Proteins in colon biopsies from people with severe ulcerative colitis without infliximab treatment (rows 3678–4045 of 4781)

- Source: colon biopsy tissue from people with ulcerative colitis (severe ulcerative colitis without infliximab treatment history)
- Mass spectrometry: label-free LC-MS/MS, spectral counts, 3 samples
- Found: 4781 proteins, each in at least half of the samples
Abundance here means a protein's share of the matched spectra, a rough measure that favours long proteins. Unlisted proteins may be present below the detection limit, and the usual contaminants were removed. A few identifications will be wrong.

3678. Plasminogen activator inhibitor 2 (SERPINB2) [52 ppm]
3679. Iron-sulfur cluster assembly 2 homolog, mitochondrial (ISCA2) [52 ppm]
3680. Methylmalonyl-CoA mutase, mitochondrial (MMUT) [52 ppm]
3681. Ankyrin repeat and SAM domain-containing protein 4B (ANKS4B) [52 ppm]
3682. Negative elongation factor E (NELFE) [52 ppm]
3683. Unconventional prefoldin RPB5 interactor 1 (URI1) [52 ppm]
3684. UDP-N-acetylglucosamine transferase subunit ALG13 (ALG13) [52 ppm]
3685. ABI gene family member 3 (ABI3) [52 ppm]
3686. Paralemmin-1 (PALM) [52 ppm]
3687. Proto-oncogene c-Rel (REL) [52 ppm]
3688. Protein ZNRD2 (ZNRD2) [52 ppm]
3689. 5'-AMP-activated protein kinase subunit beta-1 (PRKAB1) [52 ppm]
3690. Type 2 phosphatidylinositol 4,5-bisphosphate 4-phosphatase (PIP4P2) [52 ppm]
3691. Protein phosphatase 1 regulatory subunit 3D (PPP1R3D) [52 ppm]
3692. CD81 antigen (CD81) [52 ppm]
3693. Bax inhibitor 1 (TMBIM6) [52 ppm]
3694. Prostaglandin-H2 D-isomerase (PTGDS) [52 ppm]
3695. Peptidylprolyl isomerase domain and WD repeat-containing protein 1 (PPWD1) [52 ppm]
3696. Platelet glycoprotein 4 (CD36) [52 ppm]
3697. Serine beta-lactamase-like protein LACTB, mitochondrial (LACTB) [52 ppm]
3698. Rho guanine nucleotide exchange factor 18 (ARHGEF18) [52 ppm]
3699. COP9 signalosome complex subunit 7a (COPS7A) [52 ppm]
3700. Serglycin (SRGN) [52 ppm]
3701. Bridging integrator 3 (BIN3) [52 ppm]
3702. TRAF family member-associated NF-kappa-B activator (TANK) [52 ppm]
3703. Scinderin (SCIN) [52 ppm]
3704. Magnesium-dependent phosphatase 1 (MDP1) [52 ppm]
3705. Phosphatidylcholine-sterol acyltransferase (LCAT) [52 ppm]
3706. Cytochrome c oxidase assembly factor 6 homolog (COA6) [52 ppm]
3707. U1 small nuclear ribonucleoprotein 70 kDa (SNRNP70) [52 ppm]
3708. Metal cation symporter ZIP14 (SLC39A14) [52 ppm]
3709. Interferon regulatory factor 5 (IRF5) [52 ppm]
3710. Splicing factor U2AF 35 kDa subunit (U2AF1) [52 ppm]
3711. Complement C1q subcomponent subunit B (C1QB) [52 ppm]
3712. Immunoglobulin lambda variable 3-27 (IGLV3-27) [52 ppm]
3713. Serine protease inhibitor Kazal-type 4 (SPINK4) [52 ppm]
3714. Mitochondrial import inner membrane translocase subunit Tim8 A (TIMM8A) [52 ppm]
3715. Receptor-interacting serine/threonine-protein kinase 2 (RIPK2) [52 ppm]
3716. TP53-regulated inhibitor of apoptosis 1 (TRIAP1) [52 ppm]
3717. Mitogen-activated protein kinase kinase kinase 20 (MAP3K20) [52 ppm]
3718. Cyclin-dependent kinase 2-associated protein 1 (CDK2AP1) [52 ppm]
3719. Immunoglobulin heavy variable 2-26 (IGHV2-26) [52 ppm]
3720. Erlin-1 (ERLIN1) [52 ppm]
3721. Thiamine-triphosphatase (THTPA) [52 ppm]
3722. Immunoglobulin heavy variable 3-43D (IGHV3-43D) [52 ppm]
3723. BLOC-1-related complex subunit 7 (BORCS7) [52 ppm]
3724. Ras-related protein Rab-5A (RAB5A) [52 ppm]
3725. Hemoglobin subunit gamma-2 (HBG2) [52 ppm]
3726. MICOS complex subunit MIC27 (APOOL) [52 ppm]
3727. Adenylate kinase isoenzyme 6 (AK6) [52 ppm]
3728. CDKN2AIP N-terminal-like protein (CDKN2AIPNL) [52 ppm]
3729. Plasma membrane ascorbate-dependent reductase CYBRD1 (CYBRD1) [52 ppm]
3730. Ribokinase (RBKS) [52 ppm]
3731. Reticulon-1 (RTN1) [52 ppm]
3732. Succinate dehydrogenase cytochrome b560 subunit, mitochondrial (SDHC) [52 ppm]
3733. MICOS complex subunit MIC26 (APOO) [52 ppm]
3734. Uncharacterized protein FLJ45252 (Q6ZSR9) [52 ppm]
3735. BRISC and BRCA1-A complex member 1 (BABAM1) [52 ppm]
3736. Roundabout homolog 1 (ROBO1) [52 ppm]
3737. Negative elongation factor A (NELFA) [52 ppm]
3738. DNA-directed RNA polymerases I, II, and III subunit RPABC3 (POLR2H) [52 ppm]
3739. Inter-alpha-trypsin inhibitor heavy chain H5 (ITIH5) [52 ppm]
3740. CD99 antigen (CD99) [52 ppm]
3741. NudC domain-containing protein 2 (NUDCD2) [52 ppm]
3742. Sialin (SLC17A5) [52 ppm]
3743. Calcium uniporter protein, mitochondrial (MCU) [52 ppm]
3744. Mothers against decapentaplegic homolog 2 (SMAD2) [52 ppm]
3745. Cell adhesion molecule 1 (CADM1) [51 ppm]
3746. Poly(rC)-binding protein 3 (PCBP3) [51 ppm]
3747. DNA polymerase beta (POLB) [51 ppm]
3748. Deoxyhypusine hydroxylase (DOHH) [51 ppm]
3749. Migration and invasion enhancer 1 (MIEN1) [51 ppm]
3750. Anthrax toxin receptor 2 (ANTXR2) [51 ppm]
3751. Unconventional myosin-XVB (MYO15B) [51 ppm]
3752. Myeloid leukemia factor 2 (MLF2) [51 ppm]
3753. Histone acetyltransferase KAT8 (KAT8) [51 ppm]
3754. Endonuclease domain-containing 1 protein (ENDOD1) [51 ppm]
3755. Cytochrome c oxidase assembly factor 4 homolog, mitochondrial (COA4) [51 ppm]
3756. Alpha-N-acetylgalactosaminide alpha-2,6-sialyltransferase 6 (ST6GALNAC6) [51 ppm]
3757. Histone deacetylase complex subunit SAP18 (SAP18) [51 ppm]
3758. Leucine-rich repeat protein SHOC-2 (SHOC2) [51 ppm]
3759. Protein SCO2 homolog, mitochondrial (SCO2) [51 ppm]
3760. MARCKS-related protein (MARCKSL1) [51 ppm]
3761. Formylglycine-generating enzyme (SUMF1) [51 ppm]
3762. Exosome complex component RRP4 (EXOSC2) [51 ppm]
3763. Synaptotagmin-like protein 2 (SYTL2) [51 ppm]
3764. Ribonuclease P protein subunit p25 (RPP25) [51 ppm]
3765. Guanine deaminase (GDA) [51 ppm]
3766. Endothelial cell-selective adhesion molecule (ESAM) [51 ppm]
3767. Protein BRICK1 (BRK1) [51 ppm]
3768. TBC1 domain family member 23 (TBC1D23) [51 ppm]
3769. MOB kinase activator 3A (MOB3A) [51 ppm]
3770. Ras association domain-containing protein 2 (RASSF2) [51 ppm]
3771. RAS guanyl-releasing protein 2 (RASGRP2) [51 ppm]
3772. Beta-catenin-like protein 1 (CTNNBL1) [51 ppm]
3773. Gamma-parvin (PARVG) [51 ppm]
3774. BCL2/adenovirus E1B 19 kDa protein-interacting protein 2 (BNIP2) [51 ppm]
3775. E3 ubiquitin-protein ligase TRIP12 (TRIP12) [51 ppm]
3776. 3-oxoacyl-[acyl-carrier-protein] reductase (CBR4) [51 ppm]
3777. Ephrin-B2 (EFNB2) [51 ppm]
3778. Transmembrane glycoprotein NMB (GPNMB) [51 ppm]
3779. Proteoglycan 4 (PRG4) [51 ppm]
3780. Epimerase family protein SDR39U1 (SDR39U1) [51 ppm]
3781. Stromal membrane-associated protein 1 (SMAP1) [51 ppm]
3782. Small membrane A-kinase anchor protein (C2orf88) [51 ppm]
3783. Dolichyl-diphosphooligosaccharide--protein glycosyltransferase subunit MAGT1 (MAGT1) [51 ppm]
3784. Coatomer subunit gamma-2 (COPG2) [51 ppm]
3785. Plasminogen activator inhibitor 1 (SERPINE1) [51 ppm]
3786. E3 ubiquitin-protein ligase RNF123 (RNF123) [51 ppm]
3787. Phospholipid scramblase 3 (PLSCR3) [51 ppm]
3788. Ankyrin repeat domain-containing protein 22 (ANKRD22) [51 ppm]
3789. Translocation protein SEC63 homolog (SEC63) [51 ppm]
3790. Osteoclast-associated immunoglobulin-like receptor (OSCAR) [51 ppm]
3791. Small COPII coat GTPase SAR1A (SAR1A) [51 ppm]
3792. LIM domain kinase 2 (LIMK2) [51 ppm]
3793. Intraflagellar transport protein 25 homolog (IFT25) [51 ppm]
3794. Small ribosomal subunit protein eS6 (RPS6) [51 ppm]
3795. Dynein light chain Tctex-type 1 (DYNLT1) [51 ppm]
3796. Casein kinase I isoform gamma-2 (CSNK1G2) [51 ppm]
3797. Ubiquitin-like-conjugating enzyme ATG3 (ATG3) [51 ppm]
3798. Guanine nucleotide-binding protein G(q) subunit alpha (GNAQ) [51 ppm]
3799. Thioredoxin-related transmembrane protein 2 (TMX2) [51 ppm]
3800. Coiled-coil domain-containing protein 134 (CCDC134) [51 ppm]
3801. Myeloid cell surface antigen CD33 (CD33) [51 ppm]
3802. Membrane-bound acylglycerophosphatidylinositol O-acyltransferase MBOAT7 (MBOAT7) [51 ppm]
3803. Calcium/calmodulin-dependent protein kinase type 1 (CAMK1) [51 ppm]
3804. Trafficking protein particle complex subunit 8 (TRAPPC8) [51 ppm]
3805. Vacuolar-sorting protein SNF8 (SNF8) [51 ppm]
3806. Mitochondrial carrier homolog 2 (MTCH2) [51 ppm]
3807. Ras-related protein Rap-2c (RAP2C) [51 ppm]
3808. Fructose-2,6-bisphosphatase TIGAR (TIGAR) [50 ppm]
3809. Regulation of nuclear pre-mRNA domain-containing protein 1A (RPRD1A) [50 ppm]
3810. Large ribosomal subunit protein uL23m (MRPL23) [50 ppm]
3811. GDP-fucose protein O-fucosyltransferase 4 (FUT11) [50 ppm]
3812. EKC/KEOPS complex subunit GON7 (GON7) [50 ppm]
3813. Zinc finger protein 787 (ZNF787) [50 ppm]
3814. Cytochrome c oxidase assembly factor 3 homolog, mitochondrial (COA3) [50 ppm]
3815. Trafficking protein particle complex subunit 12 (TRAPPC12) [50 ppm]
3816. Unconventional myosin-VIIb (MYO7B) [50 ppm]
3817. Protein YIPF3 (YIPF3) [50 ppm]
3818. Lysosomal phospholipase A and acyltransferase (PLA2G15) [50 ppm]
3819. SUZ RNA-binding domain-containing (SZRD1) [50 ppm]
3820. Calcium and integrin-binding protein 1 (CIB1) [50 ppm]
3821. Large ribosomal subunit protein uL10m (MRPL10) [50 ppm]
3822. Immunoglobulin lambda variable 7-46 (IGLV7-46) [50 ppm]
3823. DnaJ homolog subfamily B member 4 (DNAJB4) [50 ppm]
3824. Type-1 angiotensin II receptor-associated protein (AGTRAP) [50 ppm]
3825. Phosphoribosyl pyrophosphate synthase-associated protein 1 (PRPSAP1) [50 ppm]
3826. Pleckstrin homology domain-containing family A member 2 (PLEKHA2) [50 ppm]
3827. Multiple inositol polyphosphate phosphatase 1 (MINPP1) [50 ppm]
3828. ERI1 exoribonuclease 3 (ERI3) [50 ppm]
3829. NADH dehydrogenase [ubiquinone] flavoprotein 3, mitochondrial (NDUFV3) [50 ppm]
3830. NADH dehydrogenase [ubiquinone] iron-sulfur protein 7, mitochondrial (NDUFS7) [50 ppm]
3831. Sorting nexin-4 (SNX4) [50 ppm]
3832. Ficolin-3 (FCN3) [50 ppm]
3833. V-type proton ATPase 116 kDa subunit a 1 (ATP6V0A1) [50 ppm]
3834. E3 ubiquitin-protein ligase NEDD4-like (NEDD4L) [50 ppm]
3835. Thioredoxin-interacting protein (TXNIP) [50 ppm]
3836. Protein SSXT (SS18) [50 ppm]
3837. Rho guanine nucleotide exchange factor 16 (ARHGEF16) [50 ppm]
3838. Protein kinase C alpha type (PRKCA) [50 ppm]
3839. Pumilio homolog 2 (PUM2) [50 ppm]
3840. Charged multivesicular body protein 2b (CHMP2B) [50 ppm]
3841. CGG triplet repeat-binding protein 1 (CGGBP1) [50 ppm]
3842. Low affinity immunoglobulin gamma Fc region receptor III-A (FCGR3A) [50 ppm]
3843. Coxsackievirus and adenovirus receptor (CXADR) [50 ppm]
3844. Neuronal growth regulator 1 (NEGR1) [50 ppm]
3845. Tropomodulin-1 (TMOD1) [50 ppm]
3846. Protein LSM14 homolog B (LSM14B) [50 ppm]
3847. Acyloxyacyl hydrolase (AOAH) [50 ppm]
3848. DNA replication licensing factor MCM5 (MCM5) [50 ppm]
3849. CYFIP-related Rac1 interactor A (CYRIA) [50 ppm]
3850. Tartrate-resistant acid phosphatase type 5 (ACP5) [50 ppm]
3851. Guanylate cyclase soluble subunit alpha-1 (GUCY1A1) [50 ppm]
3852. Mitogen-activated protein kinase 13 (MAPK13) [49 ppm]
3853. Zinc finger protein 706 (ZNF706) [49 ppm]
3854. Gasdermin-D (GSDMD) [49 ppm]
3855. Protein transport protein Sec24B (SEC24B) [49 ppm]
3856. Pleckstrin homology domain-containing family F member 2 (PLEKHF2) [49 ppm]
3857. LEM domain-containing protein 2 (LEMD2) [49 ppm]
3858. Lysophosphatidylserine lipase ABHD12 (ABHD12) [49 ppm]
3859. FH1/FH2 domain-containing protein 1 (FHOD1) [49 ppm]
3860. Oxysterol-binding protein-related protein 9 (OSBPL9) [49 ppm]
3861. Serine/threonine-protein phosphatase 2A 56 kDa regulatory subunit epsilon isoform (PPP2R5E) [49 ppm]
3862. Small ribosomal subunit protein uS17m (MRPS17) [49 ppm]
3863. UDP-N-acetylglucosamine--peptide N-acetylglucosaminyltransferase 110 kDa subunit (OGT) [49 ppm]
3864. 3-phosphoinositide-dependent protein kinase 1 (PDPK1) [49 ppm]
3865. Thioredoxin reductase-like selenoprotein T (SELENOT) [49 ppm]
3866. NADH dehydrogenase [ubiquinone] 1 beta subcomplex subunit 5, mitochondrial (NDUFB5) [49 ppm]
3867. HLA class II histocompatibility antigen, DM beta chain (HLA-DMB) [49 ppm]
3868. Small ribosomal subunit protein eS27 (RPS27) [49 ppm]
3869. Xanthine dehydrogenase/oxidase (XDH) [49 ppm]
3870. Dynamin-like GTPase OPA1, mitochondrial (OPA1) [49 ppm]
3871. Rab3 GTPase-activating protein catalytic subunit (RAB3GAP1) [49 ppm]
3872. Angio-associated migratory cell protein (AAMP) [49 ppm]
3873. Nuclear ubiquitous casein and cyclin-dependent kinase substrate 1 (NUCKS1) [49 ppm]
3874. Syntaxin-5 (STX5) [49 ppm]
3875. Glypican-4 (GPC4) [49 ppm]
3876. Adenosylhomocysteinase 3 (AHCYL2) [49 ppm]
3877. THUMP domain-containing protein 1 (THUMPD1) [49 ppm]
3878. LLGL scribble cell polarity complex component 2 (LLGL2) [49 ppm]
3879. Beta-galactoside alpha-2,6-sialyltransferase 1 (ST6GAL1) [49 ppm]
3880. Acetylgalactosaminyl-O-glycosyl-glycoprotein beta-1,3-N-acetylglucosaminyltransferase (B3GNT6) [49 ppm]
3881. Angiogenin (ANG) [49 ppm]
3882. cAMP-regulated phosphoprotein 19 (ARPP19) [49 ppm]
3883. Carbonic anhydrase 13 (CA13) [49 ppm]
3884. Voltage-gated hydrogen channel 1 (HVCN1) [49 ppm]
3885. Cullin-5 (CUL5) [48 ppm]
3886. Lysophospholipid acyltransferase 5 (LPCAT3) [48 ppm]
3887. Protein BUD31 homolog (BUD31) [48 ppm]
3888. Selenoprotein S (SELENOS) [48 ppm]
3889. GTPase IMAP family member 5 (GIMAP5) [48 ppm]
3890. Syndetin (VPS50) [48 ppm]
3891. ER membrane protein complex subunit 2 (EMC2) [48 ppm]
3892. Superkiller complex protein 3 (SKIC3) [48 ppm]
3893. Translation initiation factor eIF2B subunit delta (EIF2B4) [48 ppm]
3894. Amidophosphoribosyltransferase (PPAT) [48 ppm]
3895. V-set and immunoglobulin domain-containing protein 4 (VSIG4) [48 ppm]
3896. Large ribosomal subunit protein mL40 (MRPL40) [48 ppm]
3897. Cyclin-dependent kinase 6 (CDK6) [48 ppm]
3898. Protein GOLM2 (GOLM2) [48 ppm]
3899. Wolframin (WFS1) [48 ppm]
3900. Large ribosomal subunit protein uL16m (MRPL16) [48 ppm]
3901. DIS3-like exonuclease 2 (DIS3L2) [48 ppm]
3902. Ribonuclease K6 (RNASE6) [48 ppm]
3903. Parafibromin (CDC73) [46 ppm]
3904. Mitotic spindle assembly checkpoint protein MAD1 (MAD1L1) [46 ppm]
3905. Scaffold attachment factor B2 (SAFB2) [46 ppm]
3906. FYVE and coiled-coil domain-containing protein 1 (FYCO1) [46 ppm]
3907. Xaa-Pro aminopeptidase 2 (XPNPEP2) [46 ppm]
3908. Myomegalin (PDE4DIP) [45 ppm]
3909. FGFR1 oncogene partner 2 (FGFR1OP2) [45 ppm]
3910. Nuclear respiratory factor 1 (NRF1) [45 ppm]
3911. DnaJ homolog subfamily A member 3, mitochondrial (DNAJA3) [45 ppm]
3912. RING finger protein 214 (RNF214) [45 ppm]
3913. Kinetochore-associated protein NSL1 homolog (NSL1) [45 ppm]
3914. Cytospin-A (SPECC1L) [45 ppm]
3915. Zinc finger protein 148 (ZNF148) [45 ppm]
3916. Adhesion G protein-coupled receptor L2 (ADGRL2) [45 ppm]
3917. KN motif and ankyrin repeat domain-containing protein 3 (KANK3) [45 ppm]
3918. Transcription initiation factor TFIID subunit 10 (TAF10) [45 ppm]
3919. E3 ubiquitin-protein ligase UBR5 (UBR5) [45 ppm]
3920. Cytosolic phospholipase A2 (PLA2G4A) [45 ppm]
3921. Thrombospondin-2 (THBS2) [45 ppm]
3922. Phosphatidylinositol-3,5-bisphosphate 3-phosphatase MTMR3 (MTMR3) [45 ppm]
3923. Sister chromatid cohesion protein PDS5 homolog B (PDS5B) [45 ppm]
3924. CCR4-NOT transcription complex subunit 4 (CNOT4) [44 ppm]
3925. GRIP and coiled-coil domain-containing protein 1 (GCC1) [44 ppm]
3926. RING finger protein unkempt homolog (UNK) [44 ppm]
3927. Protein Hook homolog 1 (HOOK1) [44 ppm]
3928. Myelin expression factor 2 (MYEF2) [44 ppm]
3929. DNA repair protein XRCC1 (XRCC1) [44 ppm]
3930. Mitochondrial glutamate carrier 1 (SLC25A22) [44 ppm]
3931. Retinaldehyde dehydrogenase 3 (ALDH1A3) [44 ppm]
3932. BolA-like protein 1 (BOLA1) [44 ppm]
3933. Protein phosphatase PTC7 homolog (PPTC7) [44 ppm]
3934. Vitamin K-dependent protein Z (PROZ) [44 ppm]
3935. Proton-coupled zinc antiporter SLC30A1 (SLC30A1) [44 ppm]
3936. Dual specificity protein phosphatase 12 (DUSP12) [44 ppm]
3937. Peptidyl-prolyl cis-trans isomerase FKBP14 (FKBP14) [44 ppm]
3938. Probable non-functional immunoglobulin heavy variable 3-38 (IGHV3-38) [44 ppm]
3939. Ubiquitin thioesterase OTU1 (YOD1) [44 ppm]
3940. Protein phosphatase 1 regulatory subunit 21 (PPP1R21) [44 ppm]
3941. Guanine nucleotide-binding protein subunit beta-like protein 1 (GNB1L) [44 ppm]
3942. Mannose-binding protein C (MBL2) [44 ppm]
3943. Coiled-coil domain-containing protein 80 (CCDC80) [44 ppm]
3944. RNA polymerase-associated protein LEO1 (LEO1) [44 ppm]
3945. Laminin subunit gamma-2 (LAMC2) [44 ppm]
3946. Mediator of RNA polymerase II transcription subunit 1 (MED1) [44 ppm]
3947. DNA polymerase epsilon subunit 3 (POLE3) [44 ppm]
3948. Glutathione S-transferase Mu 1 (GSTM1) [44 ppm]
3949. Transcription factor RelB (RELB) [44 ppm]
3950. Signal transducing adapter molecule 2 (STAM2) [44 ppm]
3951. Glycosyltransferase 8 domain-containing protein 1 (GLT8D1) [44 ppm]
3952. Protein FAM98C (FAM98C) [44 ppm]
3953. Late secretory pathway protein AVL9 homolog (AVL9) [44 ppm]
3954. Growth arrest-specific protein 7 (GAS7) [44 ppm]
3955. Abscission/NoCut checkpoint regulator (ZFYVE19) [44 ppm]
3956. DENN domain-containing protein 4C (DENND4C) [44 ppm]
3957. Ubiquitin carboxyl-terminal hydrolase 11 (USP11) [44 ppm]
3958. KH domain-containing, RNA-binding, signal transduction-associated protein 3 (KHDRBS3) [44 ppm]
3959. Choline transporter-like protein 4 (SLC44A4) [44 ppm]
3960. 40-kDa huntingtin-associated protein (F8A1) [44 ppm]
3961. Protein polybromo-1 (PBRM1) [44 ppm]
3962. Oncostatin-M-specific receptor subunit beta (OSMR) [44 ppm]
3963. Vitamin K-dependent protein C (PROC) [44 ppm]
3964. COMM domain-containing protein 5 (COMMD5) [44 ppm]
3965. Putative small nuclear ribonucleoprotein G-like protein 15 (SNRPGP15) [44 ppm]
3966. TNF receptor-associated factor 6 (TRAF6) [44 ppm]
3967. Small ribosomal subunit protein bS18m (MRPS18C) [44 ppm]
3968. Rootletin (CROCC) [44 ppm]
3969. Rab GTPase-activating protein 1 (RABGAP1) [44 ppm]
3970. Sialic acid-binding Ig-like lectin 7 (SIGLEC7) [44 ppm]
3971. Cysteine protease ATG4B (ATG4B) [44 ppm]
3972. Inner nuclear membrane protein Man1 (LEMD3) [44 ppm]
3973. Laminin subunit alpha-3 (LAMA3) [44 ppm]
3974. Microfibrillar-associated protein 1 (MFAP1) [44 ppm]
3975. Ubiquitin-conjugating enzyme E2 E1 (UBE2E1) [44 ppm]
3976. Transcription elongation factor SPT4 (SUPT4H1) [44 ppm]
3977. Dynactin subunit 5 (DCTN5) [43 ppm]
3978. Medium-chain acyl-CoA ligase ACSF2, mitochondrial (ACSF2) [43 ppm]
3979. BAR/IMD domain-containing adapter protein 2 (BAIAP2) [43 ppm]
3980. Enhancer of mRNA-decapping protein 3 (EDC3) [43 ppm]
3981. BLOC-1-related complex subunit 6 (BORCS6) [43 ppm]
3982. PRKC apoptosis WT1 regulator protein (PAWR) [43 ppm]
3983. ELL-associated factor 1 (EAF1) [43 ppm]
3984. Ankyrin repeat and KH domain-containing protein 1 (ANKHD1) [43 ppm]
3985. Upstream stimulatory factor 1 (USF1) [43 ppm]
3986. Cytochrome c oxidase assembly factor 7 (COA7) [43 ppm]
3987. KxDL motif-containing protein 1 (KXD1) [43 ppm]
3988. NF-kappa-B inhibitor beta (NFKBIB) [43 ppm]
3989. Ubiquinone biosynthesis protein COQ9, mitochondrial (COQ9) [43 ppm]
3990. Specifically androgen-regulated gene protein (SARG) [43 ppm]
3991. Ankyrin repeat domain-containing protein SOWAHC (SOWAHC) [43 ppm]
3992. Ubiquitin-associated protein 2 (UBAP2) [43 ppm]
3993. Trefoil factor 1 (TFF1) [43 ppm]
3994. Histone deacetylase complex subunit SAP130 (SAP130) [43 ppm]
3995. Receptor-type tyrosine-protein phosphatase kappa (PTPRK) [43 ppm]
3996. Semaphorin-4B (SEMA4B) [43 ppm]
3997. Membrane-associated guanylate kinase, WW and PDZ domain-containing protein 3 (MAGI3) [43 ppm]
3998. Acyl carrier protein, mitochondrial (NDUFAB1) [43 ppm]
3999. Annexin A13 (ANXA13) [43 ppm]
4000. Stimulator of interferon genes protein (STING1) [43 ppm]
4001. Serine/threonine-protein kinase TAO1 (TAOK1) [43 ppm]
4002. Adhesion G protein-coupled receptor E3 (ADGRE3) [43 ppm]
4003. Alpha-amylase 2B (AMY2B) [43 ppm]
4004. Complement factor H-related protein 2 (CFHR2) [43 ppm]
4005. Immunoglobulin superfamily member 6 (IGSF6) [43 ppm]
4006. Sialic acid-binding Ig-like lectin 5 (SIGLEC5) [43 ppm]
4007. AP-3 complex subunit mu-2 (AP3M2) [43 ppm]
4008. Phosphoinositide 3-kinase adapter protein 1 (PIK3AP1) [43 ppm]
4009. Cohesin subunit SA-2 (STAG2) [43 ppm]
4010. WD repeat-containing protein 81 (WDR81) [43 ppm]
4011. Serine racemase (SRR) [43 ppm]
4012. START domain-containing protein 10 (STARD10) [43 ppm]
4013. Zinc finger protein 185 (ZNF185) [43 ppm]
4014. Ubiquinone biosynthesis monooxygenase COQ6, mitochondrial (COQ6) [43 ppm]
4015. Nectin-4 (NECTIN4) [43 ppm]
4016. Acyl-coenzyme A thioesterase 11 (ACOT11) [43 ppm]
4017. Protein RER1 (RER1) [43 ppm]
4018. Succinate dehydrogenase [ubiquinone] cytochrome b small subunit, mitochondrial (SDHD) [43 ppm]
4019. AMSH-like protease (STAMBPL1) [43 ppm]
4020. Leukocyte surface antigen CD47 (CD47) [43 ppm]
4021. Phosphatase and actin regulator 2 (PHACTR2) [43 ppm]
4022. Carboxypeptidase N subunit 2 (CPN2) [43 ppm]
4023. Serine/threonine-protein phosphatase 4 catalytic subunit (PPP4C) [43 ppm]
4024. Cyclin-dependent kinase 4 inhibitor C (CDKN2C) [43 ppm]
4025. Protein YIF1A (YIF1A) [43 ppm]
4026. Proteasome assembly chaperone 1 (PSMG1) [43 ppm]
4027. Translocator protein (TSPO) [43 ppm]
4028. Ceramide synthase 2 (CERS2) [43 ppm]
4029. Thioredoxin-like protein 4A (TXNL4A) [43 ppm]
4030. mRNA (2'-O-methyladenosine-N(6)-)-methyltransferase (PCIF1) [43 ppm]
4031. Serine/threonine-protein phosphatase 2A 56 kDa regulatory subunit gamma isoform (PPP2R5C) [43 ppm]
4032. Tyrosine-protein kinase Fyn (FYN) [43 ppm]
4033. Heat shock 70 kDa protein 1-like (HSPA1L) [43 ppm]
4034. Vitamin K epoxide reductase complex subunit 1-like protein 1 (VKORC1L1) [43 ppm]
4035. Alpha-1,6-mannosylglycoprotein 6-beta-N-acetylglucosaminyltransferase A (MGAT5) [43 ppm]
4036. Microsomal glutathione S-transferase 2 (MGST2) [43 ppm]
4037. Cyclin-dependent kinase 5 (CDK5) [43 ppm]
4038. COMM domain-containing protein 2 (COMMD2) [43 ppm]
4039. Mechanosensitive cation channel TMEM63A (TMEM63A) [43 ppm]
4040. Spatacsin (SPG11) [43 ppm]
4041. Protein FAM50A (FAM50A) [43 ppm]
4042. Carnitine O-acetyltransferase (CRAT) [43 ppm]
4043. Death-associated protein kinase 3 (DAPK3) [43 ppm]
4044. Signaling lymphocytic activation molecule (SLAMF1) [43 ppm]
4045. Protein EFR3 homolog A (EFR3A) [43 ppm]